Title: PA4621 (Probable oxidoreductase), Pseudomonas aeruginosa

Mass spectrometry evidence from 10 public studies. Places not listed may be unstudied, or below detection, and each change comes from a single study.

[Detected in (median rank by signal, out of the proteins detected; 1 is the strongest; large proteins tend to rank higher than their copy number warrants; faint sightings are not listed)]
  cultured cells (Pseudomonas aeruginosa with Pseudomonas phage WCHPA-P1)	no. 620 of 3400 (1 study)
  cultured cells (Pseudomonas aeruginosa with Pseudomonas phage phiKZ)	no. 620 of 3000 (2 studies, 620 to 630)
  cultured cells	no. 1300 of 3100 (8 studies, middle half 960 to 1900)

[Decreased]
  Pseudomonas aeruginosa clinical isolate LESB58 grown in cation-adjusted Mueller-Hinton broth; hydrogen peroxide (2 h) vs untreated 2 h control: 2.2-fold (n=4)